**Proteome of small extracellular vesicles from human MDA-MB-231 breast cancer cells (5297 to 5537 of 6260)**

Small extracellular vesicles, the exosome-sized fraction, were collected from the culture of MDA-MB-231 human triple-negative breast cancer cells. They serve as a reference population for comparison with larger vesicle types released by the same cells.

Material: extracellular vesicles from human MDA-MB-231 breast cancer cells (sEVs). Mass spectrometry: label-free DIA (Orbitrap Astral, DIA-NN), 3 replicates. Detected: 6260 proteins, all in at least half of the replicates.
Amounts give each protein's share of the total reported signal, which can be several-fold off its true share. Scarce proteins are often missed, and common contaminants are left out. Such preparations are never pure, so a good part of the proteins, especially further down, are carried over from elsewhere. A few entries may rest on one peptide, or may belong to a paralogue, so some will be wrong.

5297. KIF1C Kinesin-like protein KIF1C — 5.8 ppm, known location: cytoplasm and cytoskeleton
5298. CYTH2 Cytohesin-2 — 5.8 ppm, found in 2 of 3, known location: cell membrane and cytoplasm
5299. SELENOK Selenoprotein K — 5.8 ppm, known location: endoplasmic reticulum and cell membrane
5300. NFXL1 NF-X1-type zinc finger protein NFXL1 — 5.8 ppm, known location: membrane
5301. PGK2 Phosphoglycerate kinase 2 — 5.8 ppm, known location: cytoplasm
5302. NELFE Negative elongation factor E — 5.8 ppm, known location: nucleus and chromosome
5303. ALKBH5 RNA demethylase ALKBH5 — 5.8 ppm, known location: nucleus
5304. PPP1R12C Protein phosphatase 1 regulatory subunit 12C — 5.8 ppm, known location: cytoplasm and cytoskeleton
5305. RNF5 E3 ubiquitin-protein ligase RNF5 — 5.8 ppm, known location: cell membrane and mitochondrion
5306. SIK3 Serine/threonine-protein kinase SIK3 — 5.8 ppm, known location: cytoplasm
5307. ALG1 Chitobiosyldiphosphodolichol beta-mannosyltransferase — 5.8 ppm, known location: endoplasmic reticulum
5308. PARS2 Probable proline--tRNA ligase, mitochondrial — 5.8 ppm, known location: mitochondrion
5309. MFSD14A Hippocampus abundant transcript 1 protein — 5.7 ppm, known location: membrane
5310. SAV1 Protein salvador homolog 1 — 5.7 ppm, known location: nucleus and cytoplasm
5311. RGL2 Ral guanine nucleotide dissociation stimulator-like 2 — 5.7 ppm
5312. LYSMD3 LysM and putative peptidoglycan-binding domain-containing protein 3 — 5.7 ppm, known location: cell membrane and Golgi
5313. RMDN3 Regulator of microtubule dynamics protein 3 — 5.7 ppm, known location: mitochondrion and cytoplasm
5314. PRUNE1 Exopolyphosphatase PRUNE1 — 5.7 ppm, known location: cytoplasm and nucleus
5315. STX18 Syntaxin-18 — 5.7 ppm, known location: endoplasmic reticulum and Golgi
5316. WRAP73 WD repeat-containing protein WRAP73 — 5.7 ppm, known location: cytoplasm and cytoskeleton
5317. ITPR1 Inositol 1,4,5-trisphosphate-gated calcium channel ITPR1 — 5.7 ppm, found in 2 of 3, known location: endoplasmic reticulum and cytoplasmic vesicle
5318. MINPP1 Multiple inositol polyphosphate phosphatase 1 — 5.7 ppm, known location: endoplasmic reticulum and secreted
5319. TIMELESS Protein timeless homolog — 5.7 ppm, known location: nucleus and chromosome
5320. BMS1 Ribosome biogenesis protein BMS1 homolog — 5.7 ppm, known location: nucleus and nucleolus
5321. MAP7D3 MAP7 domain-containing protein 3 — 5.7 ppm, known location: cytoplasm and cytoskeleton
5322. SKA3 Spindle and kinetochore-associated protein 3 — 5.7 ppm, known location: cytoplasm and cytoskeleton
5323. DHRS1 Dehydrogenase/reductase SDR family member 1 — 5.7 ppm, known location: endoplasmic reticulum
5324. DNAJB5 DnaJ homolog subfamily B member 5 — 5.7 ppm
5325. GEMIN6 Gem-associated protein 6 — 5.7 ppm, known location: nucleus and nucleoplasm
5326. ZNF598 E3 ubiquitin-protein ligase ZNF598 — 5.7 ppm, known location: cytoplasm and cytosol
5327. HELZ Probable helicase with zinc finger domain — 5.7 ppm, known location: nucleus
5328. CCNC Cyclin-C — 5.7 ppm, known location: nucleus
5329. IFT27 Intraflagellar transport protein 27 homolog — 5.7 ppm, known location: cell projection and cilium
5330. LMTK2 Serine/threonine-protein kinase LMTK2 — 5.7 ppm, known location: membrane
5331. MRPL9 Large ribosomal subunit protein bL9m — 5.7 ppm, found in 2 of 3, known location: mitochondrion
5332. CNOT11 CCR4-NOT transcription complex subunit 11 — 5.6 ppm, known location: cytoplasm and nucleus
5333. FAM107B Protein FAM107B — 5.6 ppm
5334. ORC2 Origin recognition complex subunit 2 — 5.6 ppm, known location: nucleus
5335. COQ4 Ubiquinone biosynthesis protein COQ4 homolog, mitochondrial — 5.6 ppm, known location: mitochondrion
5336. DOHH Deoxyhypusine hydroxylase — 5.6 ppm
5337. ARHGAP27 Rho GTPase-activating protein 27 — 5.6 ppm, known location: cytoplasm and membrane
5338. ITPA Inosine triphosphate pyrophosphatase — 5.6 ppm, known location: cytoplasm
5339. POGLUT2 Protein O-glucosyltransferase 2 — 5.6 ppm, known location: endoplasmic reticulum
5340. KLHL22 Kelch-like protein 22 — 5.6 ppm, known location: cytoplasm and cytosol
5341. TEX264 Testis-expressed protein 264 — 5.6 ppm, known location: endoplasmic reticulum and cytoplasmic vesicle
5342. TRPC4AP Short transient receptor potential channel 4-associated protein — 5.6 ppm, known location: cytoplasm and perinuclear region
5343. PPL Periplakin — 5.6 ppm, known location: cell junction and desmosome
5344. LYAR Cell growth-regulating nucleolar protein — 5.6 ppm, known location: nucleus and nucleolus
5345. ARFGAP2 ADP-ribosylation factor GTPase-activating protein 2 — 5.6 ppm, known location: cytoplasm and Golgi
5346. CLCN5 H(+)/Cl(-) exchange transporter 5 — 5.6 ppm, known location: Golgi and endosome membrane
5347. NECAP1 Adaptin ear-binding coat-associated protein 1 — 5.6 ppm, known location: cytoplasmic vesicle and clathrin-coated vesicle membrane
5348. FKBP15 FK506-binding protein 15 — 5.6 ppm, known location: cytoplasm and cell projection
5349. PRKCE Protein kinase C epsilon type — 5.6 ppm, known location: cytoplasm and cytoskeleton
5350. ZNF687 Zinc finger protein 687 — 5.6 ppm, known location: cytoplasm and nucleus
5351. INPP4A Inositol polyphosphate-4-phosphatase type I A — 5.6 ppm, known location: early endosome membrane and recycling endosome membrane
5352. DGAT1 Diacylglycerol O-acyltransferase 1 — 5.5 ppm, known location: endoplasmic reticulum
5353. PNPLA8 Calcium-independent phospholipase A2-gamma — 5.5 ppm, known location: endoplasmic reticulum and mitochondrion
5354. AREG Amphiregulin — 5.5 ppm, known location: membrane
5355. GUF1 Translation factor GUF1, mitochondrial — 5.5 ppm, known location: mitochondrion
5356. MRPL4 Large ribosomal subunit protein uL4m — 5.5 ppm, known location: mitochondrion
5357. PRXL2C Peroxiredoxin-like 2C — 5.5 ppm
5358. LAMA2 Laminin subunit alpha-2 — 5.5 ppm, known location: secreted and extracellular space
5359. OTUB2 Ubiquitin thioesterase OTUB2 — 5.5 ppm
5360. SCD Stearoyl-CoA desaturase — 5.5 ppm, known location: endoplasmic reticulum
5361. LGALS7 Galectin-7 — 5.5 ppm, known location: cytoplasm and nucleus
5362. CXXC1 CXXC-type zinc finger protein 1 — 5.5 ppm, known location: nucleus
5363. MAGED1 Melanoma-associated antigen D1 — 5.5 ppm, known location: cytoplasm and cell membrane
5364. ABCD3 ATP-binding cassette sub-family D member 3 — 5.5 ppm, known location: peroxisome
5365. BTBD10 BTB/POZ domain-containing protein 10 — 5.5 ppm, known location: nucleus and cytoplasm
5366. CNTN1 Contactin-1 — 5.5 ppm, known location: cell membrane
5367. RABGAP1L Rab GTPase-activating protein 1-like — 5.5 ppm, known location: cytoplasmic vesicle and early endosome
5368. POLR2G DNA-directed RNA polymerase II subunit RPB7 — 5.5 ppm, known location: nucleus
5369. RNF7 RING-box protein 2 — 5.5 ppm, known location: cytoplasm and nucleus
5370. SCARF2 Scavenger receptor class F member 2 — 5.5 ppm, known location: membrane
5371. SAP130 Histone deacetylase complex subunit SAP130 — 5.5 ppm, known location: nucleus
5372. TMPPE Transmembrane protein with metallophosphoesterase domain — 5.5 ppm, known location: membrane
5373. BRD2 Bromodomain-containing protein 2 — 5.5 ppm, known location: nucleus and chromosome
5374. POLA2 DNA polymerase alpha subunit B — 5.4 ppm, known location: nucleus
5375. GALT Galactose-1-phosphate uridylyltransferase — 5.4 ppm, found in 2 of 3
5376. TRIP4 Activating signal cointegrator 1 — 5.4 ppm, known location: nucleus and cytoplasm
5377. RBM26 RNA-binding protein 26 — 5.4 ppm
5378. BRD7 Bromodomain-containing protein 7 — 5.4 ppm, known location: nucleus and chromosome
5379. YEATS2 YEATS domain-containing protein 2 — 5.4 ppm, known location: nucleus
5380. ABHD11 sn-1-specific diacylglycerol lipase ABHD11 — 5.4 ppm, known location: mitochondrion
5381. RAD23A UV excision repair protein RAD23 homolog A — 5.4 ppm, known location: nucleus
5382. SSNA1 Microtubule nucleation factor SSNA1 — 5.4 ppm, known location: nucleus and cytoplasm
5383. ARL17A ADP-ribosylation factor-like protein 17 — 5.4 ppm, known location: Golgi
5384. PPP1R14B Protein phosphatase 1 regulatory subunit 14B — 5.4 ppm, known location: cytoplasm
5385. UBQLN4 Ubiquilin-4 — 5.4 ppm, known location: nucleus and cytoplasm
5386. PTPMT1 Phosphatidylglycerophosphatase and protein-tyrosine phosphatase 1 — 5.4 ppm, known location: mitochondrion
5387. POFUT1 GDP-fucose protein O-fucosyltransferase 1 — 5.4 ppm, known location: endoplasmic reticulum
5388. NECTIN1 Nectin-1 — 5.4 ppm, known location: cell membrane and cell junction
5389. CMC1 COX assembly mitochondrial protein homolog — 5.4 ppm, known location: mitochondrion
5390. EPN2 Epsin-2 — 5.4 ppm, known location: cytoplasm and cytoplasmic vesicle
5391. ACOX3 Peroxisomal acyl-coenzyme A oxidase 3 — 5.4 ppm, found in 2 of 3, known location: peroxisome
5392. SLC2A13 Proton myo-inositol cotransporter — 5.4 ppm, known location: cell membrane
5393. ADNP Activity-dependent neuroprotector homeobox protein — 5.4 ppm, known location: nucleus and chromosome
5394. HMGCL Hydroxymethylglutaryl-CoA lyase, mitochondrial — 5.4 ppm, known location: mitochondrion and peroxisome
5395. TAGLN Transgelin — 5.4 ppm, known location: cytoplasm
5396. NAPB Beta-soluble NSF attachment protein — 5.3 ppm, known location: membrane
5397. FAM89A Protein FAM89A — 5.3 ppm
5398. NAGA Alpha-N-acetylgalactosaminidase — 5.3 ppm, known location: lysosome
5399. HAUS3 HAUS augmin-like complex subunit 3 — 5.3 ppm, known location: cytoplasm and cytoskeleton
5400. TTYH2 Protein tweety homolog 2 — 5.3 ppm, known location: cell membrane
5401. USP31 Ubiquitin carboxyl-terminal hydrolase 31 — 5.3 ppm, found in 2 of 3
5402. SPRY1 Protein sprouty homolog 1 — 5.3 ppm, known location: cytoplasm and membrane
5403. INPP5B Type II inositol 1,4,5-trisphosphate 5-phosphatase — 5.3 ppm, known location: cytoplasm and cytosol
5404. RCAN1 Calcipressin-1 — 5.3 ppm
5405. SSH3 Protein phosphatase Slingshot homolog 3 — 5.3 ppm, known location: cytoplasm and cytoskeleton
5406. METTL8 tRNA N(3)-cytidine methyltransferase METTL8, mitochondrial — 5.3 ppm, known location: mitochondrion
5407. INTS10 Integrator complex subunit 10 — 5.3 ppm, known location: nucleus
5408. MYRF Myelin regulatory factor — 5.3 ppm, known location: endoplasmic reticulum and nucleus
5409. FBP1 Fructose-1,6-bisphosphatase 1 — 5.3 ppm
5410. PLXNA3 Plexin-A3 — 5.3 ppm, known location: cell membrane
5411. ARHGEF11 Rho guanine nucleotide exchange factor 11 — 5.2 ppm, known location: cytoplasm and membrane
5412. RCN2 Reticulocalbin-2 — 5.2 ppm, known location: endoplasmic reticulum
5413. TRAF3 TNF receptor-associated factor 3 — 5.2 ppm, known location: cytoplasm and endosome
5414. CIAO3 Cytosolic iron-sulfur assembly component 3 — 5.2 ppm
5415. AMOTL2 Angiomotin-like protein 2 — 5.2 ppm, known location: recycling endosome and cytoplasm
5416. TMEM25 Transmembrane protein 25 — 5.2 ppm, known location: cell membrane and secreted
5417. RPL36AL Ribosomal protein eL42-like — 5.2 ppm, known location: cytoplasm
5418. NAAA N-acylethanolamine-hydrolyzing acid amidase — 5.2 ppm, found in 2 of 3, known location: lysosome and membrane
5419. GRK5 G protein-coupled receptor kinase 5 — 5.2 ppm, known location: cytoplasm and nucleus
5420. MYCT1 Myc target protein 1 — 5.2 ppm, known location: nucleus
5421. BCAS3 BCAS3 microtubule associated cell migration factor — 5.2 ppm, known location: nucleus and cytoplasm
5422. GOLPH3L Golgi phosphoprotein 3-like — 5.2 ppm, known location: Golgi
5423. SERPINB2 Plasminogen activator inhibitor 2 — 5.2 ppm, known location: cytoplasm and secreted
5424. PDK3 [Pyruvate dehydrogenase (acetyl-transferring)] kinase isozyme 3, mitochondrial — 5.2 ppm, known location: mitochondrion
5425. SPG7 Mitochondrial inner membrane m-AAA protease component paraplegin — 5.2 ppm, known location: mitochondrion
5426. SCO2 Protein SCO2 homolog, mitochondrial — 5.2 ppm, known location: mitochondrion
5427. C1orf52 UPF0690 protein C1orf52 — 5.2 ppm
5428. SMIM29 Small integral membrane protein 29 — 5.2 ppm, known location: membrane
5429. USP33 Ubiquitin carboxyl-terminal hydrolase 33 — 5.2 ppm, known location: cytoplasm and perinuclear region
5430. PHYKPL 5-phosphohydroxy-L-lysine phospho-lyase — 5.2 ppm, found in 2 of 3, known location: mitochondrion
5431. BOD1L1 Biorientation of chromosomes in cell division protein 1-like 1 — 5.2 ppm, known location: chromosome
5432. DNAJB12 DnaJ homolog subfamily B member 12 — 5.2 ppm, found in 2 of 3, known location: endoplasmic reticulum and nucleus
5433. MMAB Corrinoid adenosyltransferase MMAB — 5.2 ppm, known location: mitochondrion
5434. EMC9 ER membrane protein complex subunit 9 — 5.2 ppm, known location: endoplasmic reticulum
5435. FARS2 Phenylalanine--tRNA ligase, mitochondrial — 5.2 ppm, known location: mitochondrion
5436. MINDY3 Ubiquitin carboxyl-terminal hydrolase MINDY-3 — 5.1 ppm, known location: nucleus
5437. CFDP1 Craniofacial development protein 1 — 5.1 ppm, known location: chromosome and centromere
5438. LOX Protein-lysine 6-oxidase — 5.1 ppm, known location: secreted and extracellular space
5439. HEATR5B HEAT repeat-containing protein 5B — 5.1 ppm, known location: cytoplasm and perinuclear region
5440. TTF2 Transcription termination factor 2 — 5.1 ppm, known location: cytoplasm and nucleus
5441. POMK Protein O-mannose kinase — 5.1 ppm, known location: endoplasmic reticulum
5442. ABCB1 ATP-dependent translocase ABCB1 — 5.1 ppm, found in 2 of 3, known location: cell membrane and apical cell membrane
5443. TXLNG Gamma-taxilin — 5.1 ppm, known location: nucleus and cytoplasm
5444. CLPX ATP-dependent clpX-like chaperone, mitochondrial — 5.1 ppm, known location: mitochondrion
5445. GK Glycerol kinase — 5.1 ppm, known location: mitochondrion and nucleus
5446. COX6B1 Cytochrome c oxidase subunit 6B1 — 5.1 ppm, known location: mitochondrion
5447. FPGT Fucose-1-phosphate guanylyltransferase — 5.1 ppm, known location: cytoplasm
5448. JUND Transcription factor JunD — 5.1 ppm, known location: nucleus
5449. SETD1A Histone-lysine N-methyltransferase SETD1A — 5.1 ppm, known location: nucleus and chromosome
5450. ATPAF2 ATP synthase mitochondrial F1 complex assembly factor 2 — 5.1 ppm, known location: mitochondrion
5451. TTC9C Tetratricopeptide repeat protein 9C — 5.1 ppm
5452. CCDC25 Coiled-coil domain-containing protein 25 — 5.1 ppm, known location: cell membrane and endomembrane system
5453. CCDC9B Coiled-coil domain-containing protein 9B — 5.1 ppm
5454. PSME3IP1 PSME3-interacting protein — 5.1 ppm, known location: nucleus
5455. RGS10 Regulator of G-protein signaling 10 — 5.1 ppm, known location: cytoplasm and cytosol
5456. PLA2G15 Lysosomal phospholipase A and acyltransferase — 5.1 ppm, known location: lysosome and secreted
5457. HSD17B8 (3R)-3-hydroxyacyl-CoA dehydrogenase — 5 ppm, known location: mitochondrion
5458. KTI12 Protein KTI12 homolog — 5 ppm
5459. DNAJC25 DnaJ homolog subfamily C member 25 — 5 ppm, known location: membrane
5460. SRRM1 Serine/arginine repetitive matrix protein 1 — 5 ppm, known location: nucleus
5461. NUBP2 Cytosolic Fe-S cluster assembly factor NUBP2 — 5 ppm, known location: nucleus and cytoplasm
5462. PTBP3 Polypyrimidine tract-binding protein 3 — 5 ppm
5463. ZFYVE19 Abscission/NoCut checkpoint regulator — 5 ppm, known location: cytoplasm and cytoskeleton
5464. SLC35B1 Solute carrier family 35 member B1 — 5 ppm, known location: endoplasmic reticulum
5465. TIMM13 Mitochondrial import inner membrane translocase subunit Tim13 — 5 ppm, known location: mitochondrion
5466. CHSY1 Chondroitin sulfate synthase 1 — 5 ppm, known location: Golgi and secreted
5467. PIGK GPI-anchor transamidase — 5 ppm, known location: endoplasmic reticulum
5468. NDUFA6 NADH dehydrogenase [ubiquinone] 1 alpha subcomplex subunit 6 — 5 ppm, known location: mitochondrion
5469. ZFAND1 AN1-type zinc finger protein 1 — 5 ppm, known location: cytoplasm and stress granule
5470. DSE Dermatan-sulfate epimerase — 5 ppm, known location: endoplasmic reticulum and Golgi
5471. NADK NAD kinase — 5 ppm
5472. DCBLD1 Discoidin, CUB and LCCL domain-containing protein 1 — 5 ppm, known location: membrane
5473. NRBP2 Nuclear receptor-binding protein 2 — 5 ppm, known location: cytoplasm
5474. ABCB8 Mitochondrial potassium channel ATP-binding subunit — 5 ppm, found in 2 of 3, known location: mitochondrion
5475. TRIM24 Transcription intermediary factor 1-alpha — 5 ppm, known location: nucleus and cytoplasm
5476. CCDC85C Coiled-coil domain-containing protein 85C — 5 ppm, known location: cell junction and tight junction
5477. SLC17A9 Voltage-gated purine nucleotide uniporter SLC17A9 — 5 ppm, known location: cytoplasmic vesicle and secretory vesicle
5478. AP3M2 AP-3 complex subunit mu-2 — 5 ppm, known location: Golgi and cytoplasmic vesicle membrane
5479. AAMDC Mth938 domain-containing protein — 5 ppm, known location: cytoplasm
5480. ATP13A1 Endoplasmic reticulum transmembrane helix translocase — 5 ppm, known location: endoplasmic reticulum
5481. RBSN Rabenosyn-5 — 5 ppm, known location: cell membrane and early endosome membrane
5482. PAIP2 Polyadenylate-binding protein-interacting protein 2 — 4.9 ppm, known location: cytoplasm
5483. CCNDBP1 Cyclin-D1-binding protein 1 — 4.9 ppm, known location: cytoplasm and nucleus
5484. PBXIP1 Pre-B-cell leukemia transcription factor-interacting protein 1 — 4.9 ppm, known location: cytoplasm and cytoskeleton
5485. UBFD1 Ubiquitin domain-containing protein UBFD1 — 4.9 ppm
5486. MSMO1 Methylsterol monooxygenase 1 — 4.9 ppm, known location: endoplasmic reticulum
5487. IAH1 Isoamyl acetate-hydrolyzing esterase 1 homolog — 4.9 ppm
5488. RB1CC1 RB1-inducible coiled-coil protein 1 — 4.9 ppm, known location: nucleus and cytoplasm
5489. ZCCHC8 Zinc finger CCHC domain-containing protein 8 — 4.9 ppm, known location: nucleus and nucleoplasm
5490. ZC3H7B Zinc finger CCCH domain-containing protein 7B — 4.9 ppm, known location: nucleus
5491. INPP5K Inositol polyphosphate 5-phosphatase K — 4.9 ppm, known location: endoplasmic reticulum and cytoplasm
5492. YPEL5 Protein yippee-like 5 — 4.9 ppm, known location: nucleus and cytoplasm
5493. NOL10 Nucleolar protein 10 — 4.9 ppm, known location: nucleus and nucleolus
5494. TBXAS1 Thromboxane-A synthase — 4.9 ppm, known location: endoplasmic reticulum
5495. SHPK Sedoheptulokinase — 4.9 ppm, known location: cytoplasm
5496. NDUFAF1 Complex I intermediate-associated protein 30, mitochondrial — 4.9 ppm, known location: mitochondrion
5497. CKS1B Cyclin-dependent kinases regulatory subunit 1 — 4.9 ppm
5498. ERAL1 GTPase Era, mitochondrial — 4.9 ppm, known location: mitochondrion
5499. CRACR2A EF-hand calcium-binding domain-containing protein 4B — 4.9 ppm, known location: cytoplasm and cytoskeleton
5500. NIPSNAP1 Protein NipSnap homolog 1 — 4.9 ppm, known location: mitochondrion
5501. MRPS5 Small ribosomal subunit protein uS5m — 4.9 ppm, known location: mitochondrion
5502. ACOT8 Acyl-coenzyme A thioesterase 8 — 4.9 ppm, known location: peroxisome
5503. CALCOCO1 Calcium-binding and coiled-coil domain-containing protein 1 — 4.9 ppm, known location: cytoplasm and nucleus
5504. DVL1 Segment polarity protein dishevelled homolog DVL-1 — 4.8 ppm, known location: cell membrane and cytoplasm
5505. HOMER3 Homer protein homolog 3 — 4.8 ppm, known location: cytoplasm and postsynaptic density
5506. ADAMTS1 A disintegrin and metalloproteinase with thrombospondin motifs 1 — 4.8 ppm, known location: secreted and extracellular space
5507. RALBP1 RalA-binding protein 1 — 4.8 ppm, known location: cell membrane and cytoplasm
5508. SPAG7 Sperm-associated antigen 7 — 4.8 ppm, known location: nucleus
5509. AIRIM AFG2-interacting ribosome maturation factor — 4.8 ppm, known location: nucleus and cytoplasm
5510. ARID2 AT-rich interactive domain-containing protein 2 — 4.8 ppm, known location: nucleus
5511. AKAP13 A-kinase anchor protein 13 — 4.8 ppm, known location: cytoplasm and cytosol
5512. MRPS10 Small ribosomal subunit protein uS10m — 4.8 ppm, known location: mitochondrion
5513. CRIP2 Cysteine-rich protein 2 — 4.8 ppm
5514. BLTP3B Bridge-like lipid transfer protein family member 3B — 4.8 ppm, found in 2 of 3, known location: cytoplasm and cytosol
5515. DFFA DNA fragmentation factor subunit alpha — 4.8 ppm, known location: cytoplasm
5516. OMD Osteomodulin — 4.8 ppm, known location: secreted and extracellular space
5517. TP53I11 Tumor protein p53-inducible protein 11 — 4.8 ppm, known location: membrane
5518. TMT1A Thiol S-methyltransferase TMT1A — 4.8 ppm, known location: lipid droplet and endoplasmic reticulum
5519. MAN2B2 Epididymis-specific alpha-mannosidase — 4.8 ppm, known location: secreted
5520. TEC Tyrosine-protein kinase Tec — 4.8 ppm, known location: cytoplasm and cell membrane
5521. TRMU Mitochondrial tRNA-specific 2-thiouridylase 1 — 4.8 ppm, known location: mitochondrion
5522. DDX55 ATP-dependent RNA helicase DDX55 — 4.7 ppm, known location: nucleus and nucleoplasm
5523. FURIN Furin — 4.7 ppm, known location: Golgi and cell membrane
5524. PHIP PH-interacting protein — 4.7 ppm, known location: nucleus
5525. TULP3 Tubby-related protein 3 — 4.7 ppm, known location: nucleus and cell membrane
5526. MARF1 Meiosis regulator and mRNA stability factor 1 — 4.7 ppm, known location: peroxisome
5527. SFXN4 Sideroflexin-4 — 4.7 ppm, known location: mitochondrion
5528. MAD1L1 Mitotic spindle assembly checkpoint protein MAD1 — 4.7 ppm, known location: nucleus and chromosome
5529. CPTP Ceramide-1-phosphate transfer protein — 4.7 ppm, known location: cytoplasm and cytosol
5530. CEP41 Centrosomal protein of 41 kDa — 4.7 ppm, known location: cytoplasm and cytoskeleton
5531. MRPS35 Small ribosomal subunit protein mS35 — 4.7 ppm, known location: mitochondrion
5532. KCTD5 BTB/POZ domain-containing protein KCTD5 — 4.7 ppm, known location: cytoplasm and cytosol
5533. MARCHF5 E3 ubiquitin-protein ligase MARCHF5 — 4.7 ppm, known location: mitochondrion and endoplasmic reticulum
5534. SSU72 RNA polymerase II subunit A C-terminal domain phosphatase SSU72 — 4.7 ppm, known location: nucleus and cytoplasm
5535. DDX31 ATP-dependent DNA helicase DDX31 — 4.7 ppm, known location: nucleus and nucleolus
5536. WFS1 Wolframin — 4.7 ppm, known location: endoplasmic reticulum and cytoplasmic vesicle
5537. SLC16A2 Monocarboxylate transporter 8 — 4.7 ppm, known location: cell membrane and apical cell membrane